== MPE1 (Protein MPE1), Saccharomyces cerevisiae [P35728] ==

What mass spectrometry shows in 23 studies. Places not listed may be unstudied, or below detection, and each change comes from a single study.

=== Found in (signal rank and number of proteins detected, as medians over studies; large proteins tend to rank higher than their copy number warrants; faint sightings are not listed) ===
- cultured cells: #2200 of 3900 (21 studies, middle half 1900 to 2500)

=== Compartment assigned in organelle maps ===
- nucleus: yeast cells

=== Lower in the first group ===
- Saccharomyces cerevisiae cells; ethanol vs glucose as carbon source, wild type: 1.7x (n=4)